== metE – 5-methyltetrahydropteroyltriglutamate--homocysteine methyltransferase in Cupriavidus metallidurans ==

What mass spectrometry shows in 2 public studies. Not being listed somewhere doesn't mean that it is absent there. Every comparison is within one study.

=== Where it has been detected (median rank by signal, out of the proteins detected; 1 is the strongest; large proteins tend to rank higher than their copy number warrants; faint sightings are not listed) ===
- cultured cells: rank 110 of 1900 (2 studies, 100 to 130)

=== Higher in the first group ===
- Cupriavidus metallidurans CH34 cells in mineral water; copper (24 h) vs untreated: 2.3x (n=3)
- Cupriavidus metallidurans CH34 cells in mineral water; copper (5 days) vs untreated: 3.7x (n=3)
- Cupriavidus metallidurans CH34 cells in mineral water; copper ions (2 days) vs untreated: 5.5x (n=3)
- Cupriavidus metallidurans CH34 cells in mineral water; copper ions (3 days) vs untreated: 7.8x (n=3)
- Cupriavidus metallidurans CH34 cells in mineral water; copper ions (4 days) vs untreated: 8.9x (n=3)